SAUSA300_0602 Uncharacterized protein, Staphylococcus aureus [A0A0H2XG24]

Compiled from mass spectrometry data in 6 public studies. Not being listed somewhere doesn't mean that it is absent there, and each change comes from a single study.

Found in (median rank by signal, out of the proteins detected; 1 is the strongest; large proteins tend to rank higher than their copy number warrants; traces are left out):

cultured cells  #930 of 1500 (5 studies, 49 to 1000)

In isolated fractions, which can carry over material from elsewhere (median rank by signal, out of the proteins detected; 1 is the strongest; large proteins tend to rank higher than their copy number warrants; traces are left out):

cultured cells, culture medium  #14 of 950 (2 studies, 12 to 17)

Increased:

16 h vs 3 h of growth — cells of Staphylococcus aureus USA300 LAC grown in TSB — 1.8× (n=4)
6 h vs 3 h of growth — secreted proteins from Staphylococcus aureus USA300 LAC cultures grown in TSB — 2× (n=4)
growth in milk vs growth on bovine serum — Staphylococcus aureus JE2 (MRSA) cultures grown on agar — 5.5× (n=5)

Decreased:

xdrA mutant vs wild type, stationary phase (15 h) — secreted proteins (TCA-precipitated culture supernatant) of Staphylococcus aureus USA300 LAC grown in TSB for 15 h — 3.3× (n=3)
cefazolin (16 µg/mL) vs untreated — Staphylococcus aureus USA300 JE2 cultures in BHI broth — 1.5× (n=3)
growth on bovine serum vs growth on BHI — Staphylococcus aureus JE2 (MRSA) cultures grown on agar — 9.1× (n=5)
growth in milk vs growth on BHI — Staphylococcus aureus JE2 (MRSA) cultures grown on agar — 1.5× (n=5)